Rattus norvegicus Marchf10, Probable E3 ubiquitin-protein ligase MARCHF10

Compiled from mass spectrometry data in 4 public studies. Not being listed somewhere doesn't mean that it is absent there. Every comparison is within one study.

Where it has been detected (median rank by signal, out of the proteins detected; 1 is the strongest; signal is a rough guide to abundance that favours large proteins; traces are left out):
- testis — no. 1500 of 2900 (3 studies, 1400 to 3200)

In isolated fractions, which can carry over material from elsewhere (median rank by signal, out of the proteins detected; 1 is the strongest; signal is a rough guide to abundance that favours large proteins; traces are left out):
- spermatids, manchette — no. 160 of 1700 (1 study)

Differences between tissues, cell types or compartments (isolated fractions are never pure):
- testis vs liver, both fresh frozen — Rattus norvegicus — quantified only in testis frozen (n=4)